== LOC101247093 (Proteasome subunit alpha type) in Solanum lycopersicum ==

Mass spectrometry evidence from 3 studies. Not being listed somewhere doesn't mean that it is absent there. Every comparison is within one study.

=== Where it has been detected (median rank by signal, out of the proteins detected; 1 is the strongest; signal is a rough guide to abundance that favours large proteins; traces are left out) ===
stamen | #770 of 2100 (1 study)
leaf | #990 of 2100 (1 study)

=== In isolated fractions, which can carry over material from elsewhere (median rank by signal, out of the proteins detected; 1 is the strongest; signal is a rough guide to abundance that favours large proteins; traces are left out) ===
phloem exudate | #320 of 1900 (1 study)